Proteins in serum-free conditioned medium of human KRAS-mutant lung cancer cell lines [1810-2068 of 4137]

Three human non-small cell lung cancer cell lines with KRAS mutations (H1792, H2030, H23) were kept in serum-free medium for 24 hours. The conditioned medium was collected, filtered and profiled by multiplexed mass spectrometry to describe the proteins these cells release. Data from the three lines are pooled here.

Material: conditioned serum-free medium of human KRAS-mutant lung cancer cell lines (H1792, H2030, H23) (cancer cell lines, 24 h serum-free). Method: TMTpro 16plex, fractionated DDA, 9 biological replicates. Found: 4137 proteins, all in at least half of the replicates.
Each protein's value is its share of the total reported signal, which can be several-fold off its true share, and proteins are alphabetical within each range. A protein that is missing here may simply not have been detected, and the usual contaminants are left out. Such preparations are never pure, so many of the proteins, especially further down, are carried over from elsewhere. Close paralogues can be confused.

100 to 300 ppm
ADRM1 Proteasomal ubiquitin receptor ADRM1  known location: cytoplasm and nucleus
ALDH16A1 Aldehyde dehydrogenase family 16 member A1
AMIGO2 Amphoterin-induced protein 2  known location: cell membrane and nucleus
AP1S1 AP-1 complex subunit sigma-1A  known location: Golgi and cytoplasmic vesicle membrane
ARMT1 Damage-control phosphatase ARMT1
ARPP19 cAMP-regulated phosphoprotein 19  known location: cytoplasm
BOD1L1 Biorientation of chromosomes in cell division protein 1-like 1  known location: chromosome
CD46 Membrane cofactor protein  known location: cytoplasmic vesicle and secretory vesicle
CDH6 Cadherin-6  known location: cell membrane
CHERP Calcium homeostasis endoplasmic reticulum protein  known location: cytoplasm and perinuclear region
CHLSN Protein cholesin  known location: secreted
CNBP CCHC-type zinc finger nucleic acid binding protein  known location: nucleus and cytoplasm
COX4I1 Cytochrome c oxidase subunit 4 isoform 1, mitochondrial  known location: mitochondrion
CPSF7 Cleavage and polyadenylation specificity factor subunit 7  known location: nucleus and cytoplasm
CSTF1 Cleavage stimulation factor subunit 1  known location: nucleus
CWC27 Spliceosome-associated protein CWC27 homolog  known location: nucleus
DDX10 Probable ATP-dependent RNA helicase DDX10  known location: cytoplasm and nucleus
DDX18 ATP-dependent RNA helicase DDX18  known location: nucleus and nucleolus
DERA Deoxyribose-phosphate aldolase  known location: cytoplasm and cytoplasmic granule
DLGAP5 Disks large-associated protein 5  known location: nucleus and cytoplasm
DYNLRB1 Dynein light chain roadblock-type 1  known location: cytoplasm and cytoskeleton
EIF4EBP1 Eukaryotic translation initiation factor 4E-binding protein 1  known location: cytoplasm and nucleus
ELOC Elongin-C  known location: nucleus
ELP1 Elongator complex protein 1  known location: cytoplasm and nucleus
EXOSC9 Exosome complex component RRP45  known location: cytoplasm and nucleus
FOXK1 Forkhead box protein K1  known location: nucleus and cytoplasm
FTSJ3 pre-rRNA 2'-O-ribose RNA methyltransferase FTSJ3  known location: nucleus and nucleolus
FUCA1 Tissue alpha-L-fucosidase  known location: lysosome
GNG12 Guanine nucleotide-binding protein G(I)/G(S)/G(O) subunit gamma-12  known location: cell membrane
HAPLN3 Hyaluronan and proteoglycan link protein 3  known location: secreted and extracellular space
HINT2 Adenosine 5'-monophosphoramidase HINT2  known location: mitochondrion
HP1BP3 Heterochromatin protein 1-binding protein 3  known location: nucleus and chromosome
HYI Putative hydroxypyruvate isomerase
INHBB Inhibin beta B chain  known location: secreted
ITGBL1 Integrin beta-like protein 1  known location: secreted
KIF4A Chromosome-associated kinesin KIF4A  known location: nucleus and cytoplasm
KPNA6 Importin subunit alpha-7
LSM14A Protein LSM14 homolog A  known location: cytoplasm and p-body
LZIC Protein LZIC
MAN1A1 Mannosyl-oligosaccharide 1,2-alpha-mannosidase IA  known location: Golgi
MGAT2 Alpha-1,6-mannosyl-glycoprotein 2-beta-N-acetylglucosaminyltransferase  known location: Golgi
MIA3 Transport and Golgi organization protein 1 homolog  known location: endoplasmic reticulum
MISP Mitotic interactor and substrate of PLK1  known location: cell junction and focal adhesion
NAPG Gamma-soluble NSF attachment protein  known location: membrane and Golgi
NEK9 Serine/threonine-protein kinase Nek9  known location: cytoplasm and nucleus
NELFE Negative elongation factor E  known location: nucleus and chromosome
NOC2L Nucleolar complex protein 2 homolog  known location: nucleus and nucleoplasm
NOTCH2 Neurogenic locus notch homolog protein 2  known location: cell membrane and nucleus
NUP50 Nuclear pore complex protein Nup50  known location: nucleus and nuclear pore complex
PAFAH1B2 Platelet-activating factor acetylhydrolase IB subunit alpha2  known location: cytoplasm
PAIP1 Polyadenylate-binding protein-interacting protein 1  known location: cytoplasm
PDE12 2',5'-phosphodiesterase 12  known location: mitochondrion
PMM2 Phosphomannomutase 2  known location: cytoplasm
PODXL Podocalyxin  known location: apical cell membrane and cell projection
POFUT1 GDP-fucose protein O-fucosyltransferase 1  known location: endoplasmic reticulum
POLR1A DNA-directed RNA polymerase I subunit RPA1  known location: nucleus and nucleolus
POP1 Ribonucleases P/MRP protein subunit POP1  known location: nucleus and nucleolus
PREPL Prolyl endopeptidase-like  known location: cytoplasm and cytosol
PRSS2 Trypsin-2  known location: secreted and extracellular space
PSMD8 26S proteasome non-ATPase regulatory subunit 8
RAB10 Ras-related protein Rab-10  known location: cytoplasmic vesicle membrane and Golgi
RAB14 Ras-related protein Rab-14  known location: recycling endosome and early endosome membrane
RAI14 Ankycorbin  known location: cytoplasm and cytoskeleton
RBM22 Pre-mRNA-splicing factor RBM22  known location: nucleus and cytoplasm
RFC1 Replication factor C subunit 1  known location: nucleus
RIDA 2-iminobutanoate/2-iminopropanoate deaminase  known location: cytoplasm and nucleus
ROCK1 Rho-associated protein kinase 1  known location: cytoplasm and cytoskeleton
RRP1B Ribosomal RNA processing protein 1 homolog B  known location: nucleus and nucleolus
S100A2 Protein S100-A2
SCUBE3 Signal peptide, CUB and EGF-like domain-containing protein 3  known location: secreted and cell surface
SEC13 Protein SEC13 homolog  known location: cytoplasmic vesicle and copii-coated vesicle membrane
SERPING1 Plasma protease C1 inhibitor  known location: secreted
SF3A2 Splicing factor 3A subunit 2  known location: nucleus
SLC7A5 Large neutral amino acids transporter small subunit 1  known location: apical cell membrane and cell membrane
SLPI Antileukoproteinase  known location: secreted
SNCA Alpha-synuclein  known location: cytoplasm and membrane
SNCG Gamma-synuclein  known location: cytoplasm and perinuclear region
SNRNP40 U5 small nuclear ribonucleoprotein 40 kDa protein  known location: nucleus
SNU13 NHP2-like protein 1  known location: nucleus and nucleolus
SNX2 Sorting nexin-2  known location: early endosome membrane and cell projection
SRPK1 SRSF protein kinase 1  known location: cytoplasm and nucleus
STX7 Syntaxin-7  known location: early endosome membrane
SUCLG2 Succinate--CoA ligase [GDP-forming] subunit beta, mitochondrial  known location: mitochondrion
THOC1 THO complex subunit 1  known location: nucleus and nucleoplasm
TMED10 Transmembrane emp24 domain-containing protein 10  known location: endoplasmic reticulum and Golgi
TOR1AIP1 Torsin-1A-interacting protein 1  known location: nucleus
TRIM29 Tripartite motif-containing protein 29  known location: cytoplasm and lysosome
TRIP12 E3 ubiquitin-protein ligase TRIP12  known location: nucleus and nucleoplasm
TRIR Telomerase RNA component interacting RNase
TWSG1 Twisted gastrulation protein homolog 1  known location: secreted
TXLNG Gamma-taxilin  known location: nucleus and cytoplasm
UBE2V1 Ubiquitin-conjugating enzyme E2 variant 1  known location: nucleus
UBE2V2 Ubiquitin-conjugating enzyme E2 variant 2
UBQLN1 Ubiquilin-1  known location: cytoplasm and nucleus
WDR11 WD repeat-containing protein 11  known location: cytoplasm and cytoskeleton
WIPF2 WAS/WASL-interacting protein family member 2  known location: cytoplasm and cytoskeleton
WNK1 Serine/threonine-protein kinase WNK1  known location: cytoplasm and nucleus
YKT6 Synaptobrevin homolog YKT6  known location: cytoplasm and cytosol
ZC3H14 Zinc finger CCCH domain-containing protein 14  known location: nucleus and cytoplasm

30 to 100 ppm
AAMDC Mth938 domain-containing protein  known location: cytoplasm
ACBD3 Golgi resident protein GCP60  known location: Golgi and mitochondrion
ADAMTS12 A disintegrin and metalloproteinase with thrombospondin motifs 12  known location: secreted and extracellular space
ADD1 Alpha-adducin  known location: cytoplasm and cytoskeleton
ANP32E Acidic leucine-rich nuclear phosphoprotein 32 family member E  known location: cytoplasm and nucleus
ARF4 ADP-ribosylation factor 4  known location: Golgi and membrane
ASPH Aspartyl/asparaginyl beta-hydroxylase  known location: endoplasmic reticulum and sarcoplasmic reticulum membrane
B4GALT1 Beta-1,4-galactosyltransferase 1  known location: Golgi and cell membrane
BAIAP2 BAR/IMD domain-containing adapter protein 2  known location: cytoplasm and membrane
BICD2 Protein bicaudal D homolog 2  known location: Golgi and cytoplasm
BRK1 Protein BRICK1  known location: cytoplasm and cytoskeleton
C11orf54 Ester hydrolase C11orf54  known location: nucleus and cytoplasm
CAP2 Adenylyl cyclase-associated protein 2  known location: cell membrane
CARHSP1 Calcium-regulated heat-stable protein 1  known location: cytoplasm and p-body
CCDC9 Coiled-coil domain-containing protein 9
CCNB1 G2/mitotic-specific cyclin-B1  known location: cytoplasm and nucleus
CCNK Cyclin-K  known location: nucleus
CDK2 Cyclin-dependent kinase 2  known location: cytoplasm and cytoskeleton
CEBPZ CCAAT/enhancer-binding protein zeta  known location: nucleus
CHGB Secretogranin-1  known location: secreted
CNOT3 CCR4-NOT transcription complex subunit 3  known location: cytoplasm and nucleus
COMT Catechol O-methyltransferase  known location: cytoplasm and cell membrane
COPG2 Coatomer subunit gamma-2  known location: cytoplasm and cytosol
CPSF3 Cleavage and polyadenylation specificity factor subunit 3  known location: nucleus
CSTF2 Cleavage stimulation factor subunit 2  known location: nucleus
CTBS Di-N-acetylchitobiase  known location: lysosome
CTHRC1 Collagen triple helix repeat-containing protein 1  known location: secreted and extracellular space
DCTN4 Dynactin subunit 4  known location: cytoplasm and cytoskeleton
DDX24 ATP-dependent RNA helicase DDX24  known location: cytoplasm and nucleus
DDX3X ATP-dependent RNA helicase DDX3X  known location: cell membrane and nucleus
DES Desmin  known location: cytoplasm and myofibril
DLG1 Disks large homolog 1  known location: cell membrane and basolateral cell membrane
DNAJC13 DnaJ homolog subfamily C member 13  known location: early endosome and early endosome membrane
DNTTIP2 Deoxynucleotidyltransferase terminal-interacting protein 2  known location: nucleus and nucleolus
DTYMK Thymidylate kinase
ECI1 Enoyl-CoA delta isomerase 1, mitochondrial  known location: mitochondrion
EEF1E1 Eukaryotic translation elongation factor 1 epsilon-1  known location: cytoplasm and cytosol
EFEMP2 EGF-containing fibulin-like extracellular matrix protein 2  known location: secreted and extracellular space
EIF2B4 Translation initiation factor eIF2B subunit delta  known location: cytoplasm and cytosol
EMD Emerin  known location: nucleus
EMG1 Ribosomal RNA small subunit methyltransferase NEP1  known location: nucleus and nucleolus
EPB41L1 Band 4.1-like protein 1  known location: cytoplasm and cytoskeleton
EPDR1 Mammalian ependymin-related protein 1  known location: lysosome and secreted
EPHA4 Ephrin type-A receptor 4  known location: cell membrane and cell projection
FAHD2A Oxaloacetate tautomerase FAHD2A, mitochondrial  known location: mitochondrion
FAU Ubiquitin-like FUBI-ribosomal protein eS30 fusion protein  known location: cytoplasm and nucleus
FBLN5 Fibulin-5  known location: secreted and extracellular space
FHL3 Four and a half LIM domains protein 3  known location: nucleus and cytoplasm
FTO Alpha-ketoglutarate-dependent dioxygenase FTO  known location: nucleus and cytoplasm
FUBP3 Far upstream element-binding protein 3  known location: nucleus
GAL Galanin peptides  known location: secreted
GAS6 Growth arrest-specific protein 6  known location: secreted
GCLM Glutamate--cysteine ligase regulatory subunit
GLB1 Beta-galactosidase  known location: lysosome and cytoplasm
GLRX5 Glutaredoxin-related protein 5, mitochondrial  known location: mitochondrion
GNB2 Guanine nucleotide-binding protein G(I)/G(S)/G(T) subunit beta-2  known location: cytoplasm and perinuclear region
HK2 Hexokinase-2  known location: mitochondrion and cytoplasm
HMGN5 High mobility group nucleosome-binding domain-containing protein 5  known location: nucleus
HMOX1 Heme oxygenase 1  known location: endoplasmic reticulum
HNRNPU Heterogeneous nuclear ribonucleoprotein U  known location: nucleus and chromosome
HS3ST1 Heparan sulfate glucosamine 3-O-sulfotransferase 1  known location: Golgi
IDS Iduronate 2-sulfatase  known location: lysosome
IGFBP1 Insulin-like growth factor-binding protein 1  known location: secreted
IL6ST Interleukin-6 receptor subunit beta  known location: cell membrane and secreted
ILKAP Integrin-linked kinase-associated serine/threonine phosphatase 2C  known location: cytoplasm
IMPDH1 Inosine-5'-monophosphate dehydrogenase 1  known location: cytoplasm and nucleus
JAG1 Protein jagged-1  known location: membrane and cell membrane
LAMP1 Lysosome-associated membrane glycoprotein 1  known location: lysosome and endosome membrane
LIG1 DNA ligase 1  known location: nucleus
LMAN1 Protein ERGIC-53  known location: endoplasmic reticulum and Golgi
LONP1 Lon protease homolog, mitochondrial  known location: mitochondrion
LRP8 Low-density lipoprotein receptor-related protein 8  known location: cell membrane and secreted
LRRFIP2 Leucine-rich repeat flightless-interacting protein 2
LSM14B Protein LSM14 homolog B  known location: cytoplasm and cytoplasmic ribonucleoprotein granule
LSM4 U6 snRNA-associated Sm-like protein LSm4  known location: nucleus
LSM5 U6 snRNA-associated Sm-like protein LSm5  known location: nucleus
LYPLA1 Acyl-protein thioesterase 1  known location: cytoplasm and cell membrane
LYPLA2 Acyl-protein thioesterase 2  known location: cytoplasm
MAD2L1 Mitotic spindle assembly checkpoint protein MAD2A  known location: nucleus and chromosome
MAN2B2 Epididymis-specific alpha-mannosidase  known location: secreted
MAP1A Microtubule-associated protein 1A  known location: cytoplasm and cytoskeleton
MASP1 Mannan-binding lectin serine protease 1  known location: secreted
NHERF2 Na(+)/H(+) exchange regulatory cofactor NHE-RF2  known location: endomembrane system and nucleus
NLE1 Notchless protein homolog 1  known location: nucleus and nucleolus
NOP16 Nucleolar protein 16  known location: nucleus and nucleolus
NPEPL1 Probable aminopeptidase NPEPL1
NUP214 Nuclear pore complex protein Nup214  known location: nucleus and nuclear pore complex
NUP37 Nucleoporin Nup37  known location: chromosome and centromere
NUP98 Nuclear pore complex protein Nup98-Nup96  known location: nucleus and nuclear pore complex
OLFM1 Noelin  known location: secreted and synapse
PAPSS2 Bifunctional 3'-phosphoadenosine 5'-phosphosulfate synthase 2
PBK Lymphokine-activated killer T-cell-originated protein kinase
PCLAF PCNA-associated factor  known location: nucleus and cytoplasm
PDCD10 Programmed cell death protein 10  known location: cytoplasm and Golgi
PDCD11 Protein RRP5 homolog  known location: nucleus and nucleolus
PDCD6 Programmed cell death protein 6  known location: endoplasmic reticulum and cytoplasmic vesicle
PDGFA Platelet-derived growth factor subunit A  known location: secreted
PES1 Pescadillo homolog  known location: nucleus and nucleolus
PFKM ATP-dependent 6-phosphofructokinase, muscle type  known location: cytoplasm
PHB1 Prohibitin 1  known location: mitochondrion and nucleus
PINX1 PIN2/TERF1-interacting telomerase inhibitor 1  known location: nucleus and nucleolus
PLA2G15 Lysosomal phospholipase A and acyltransferase  known location: lysosome and secreted
PLAA Phospholipase A-2-activating protein  known location: nucleus and cytoplasm
PLBD1 Phospholipase B-like 1  known location: lysosome
PNPO Pyridoxine-5'-phosphate oxidase
POLD3 DNA polymerase delta subunit 3  known location: cytoplasm and nucleus
POLR2A DNA-directed RNA polymerase II subunit RPB1  known location: nucleus and cytoplasm
POLR2D DNA-directed RNA polymerase II subunit RPB4  known location: nucleus
POLR2E DNA-directed RNA polymerases I, II, and III subunit RPABC1  known location: nucleus and nucleolus
PPCS Phosphopantothenate--cysteine ligase
PPM1F Protein phosphatase 1F
PPP3R1 Calcineurin subunit B type 1  known location: cytoplasm and cytosol
PPP4R3A Serine/threonine-protein phosphatase 4 regulatory subunit 3A  known location: cytoplasm and cytoskeleton
PRPF3 U4/U6 small nuclear ribonucleoprotein Prp3  known location: nucleus
PRPF6 Pre-mRNA-processing factor 6  known location: nucleus and nucleoplasm
PRPS2 Ribose-phosphate pyrophosphokinase 2
PRRC1 Protein PRRC1  known location: Golgi and cytoplasm
PWP1 Periodic tryptophan protein 1 homolog  known location: nucleus and nucleolus
PYCARD Apoptosis-associated speck-like protein containing a CARD  known location: cytoplasm and inflammasome
RAB18 Ras-related protein Rab-18  known location: endoplasmic reticulum and Golgi
RAB5C Ras-related protein Rab-5C  known location: cell membrane and early endosome membrane
RPA2 Replication protein A 32 kDa subunit  known location: nucleus and pml body
RPL29 Large ribosomal subunit protein eL29  known location: cytoplasm
RPS27L Ribosomal protein eS27-like
RPS4Y1 Small ribosomal subunit protein eS4, Y isoform 1
RWDD1 RWD domain-containing protein 1
SAP30BP SAP30-binding protein  known location: nucleus
SEMA5A Semaphorin-5A  known location: membrane
SERPINB7 Serpin B7  known location: cytoplasm
SF3B6 Splicing factor 3B subunit 6  known location: nucleus
SHISA5 Protein shisa-5  known location: endoplasmic reticulum and nucleus
SPATS2L SPATS2-like protein  known location: cytoplasm and nucleus
SPON2 Spondin-2  known location: secreted and extracellular space
SPR Sepiapterin reductase  known location: cytoplasm
SRPRA Signal recognition particle receptor subunit alpha  known location: endoplasmic reticulum
SRSF10 Serine/arginine-rich splicing factor 10  known location: nucleus and cytoplasm
STRN Striatin  known location: cytoplasm and membrane
SYMPK Symplekin  known location: cytoplasm and cytoskeleton
TCN1 Transcobalamin-1  known location: secreted
TCN2 Transcobalamin-2  known location: secreted
THYN1 Thymocyte nuclear protein 1  known location: nucleus
TIMM13 Mitochondrial import inner membrane translocase subunit Tim13  known location: mitochondrion
TK1 Thymidine kinase, cytosolic  known location: cytoplasm
TOR1B Torsin-1B  known location: endoplasmic reticulum and nucleus
TPST1 Protein-tyrosine sulfotransferase 1  known location: Golgi
TRIP6 Thyroid receptor-interacting protein 6  known location: cytoplasm and cytoskeleton
TRNT1 CCA tRNA nucleotidyltransferase 1, mitochondrial  known location: mitochondrion and cytoplasm
TSR1 Pre-rRNA-processing protein TSR1 homolog  known location: nucleus and nucleolus
U2AF1 Splicing factor U2AF 35 kDa subunit  known location: nucleus
UBAP2 Ubiquitin-associated protein 2  known location: nucleus and chromosome
UBE2H Ubiquitin-conjugating enzyme E2 H
UCHL5 Ubiquitin carboxyl-terminal hydrolase isozyme L5  known location: cytoplasm and nucleus
UFM1 Ubiquitin-fold modifier 1  known location: nucleus and cytoplasm
UHRF1 E3 ubiquitin-protein ligase UHRF1  known location: nucleus
VASN Vasorin  known location: membrane and secreted
VPS4B Vacuolar protein sorting-associated protein 4B  known location: late endosome membrane
VTA1 Vacuolar protein sorting-associated protein VTA1 homolog  known location: cytoplasm and endosome membrane
WDR33 pre-mRNA 3' end processing protein WDR33  known location: nucleus
XRCC1 DNA repair protein XRCC1  known location: nucleus and chromosome
ZC3H11A Zinc finger CCCH domain-containing protein 11A  known location: nucleus